**Meiotically up-regulated gene 64 protein (mug64), Schizosaccharomyces pombe [Q10253]**

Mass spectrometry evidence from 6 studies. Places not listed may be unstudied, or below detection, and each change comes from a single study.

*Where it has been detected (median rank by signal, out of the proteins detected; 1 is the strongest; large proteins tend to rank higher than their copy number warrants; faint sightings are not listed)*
  cultured cells | no. 410 of 1800 (4 studies, 130 to 470)

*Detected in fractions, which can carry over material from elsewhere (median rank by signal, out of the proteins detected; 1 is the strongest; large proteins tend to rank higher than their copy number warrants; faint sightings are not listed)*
  cultured cells, culture medium | no. 290 of 2800 (1 study)

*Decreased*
  Schizosaccharomyces pombe whole-cell lysates; phosphate-free medium for 4 h vs before starvation: 1.6x
  Schizosaccharomyces pombe whole-cell lysates; phosphate-free medium for 8 h vs before starvation: 2.3x
  Schizosaccharomyces pombe whole-cell lysates; phosphate-free medium for 12 h vs before starvation: 2.7x
  Schizosaccharomyces pombe whole-cell lysates; phosphate-free medium for 24 h vs before starvation: 3.9x
  culture medium of Schizosaccharomyces pombe cells grown in defined synthetic medium for 12 h; phosphate starvation for 12 h vs phosphate-replete medium: 1.8x (n=3)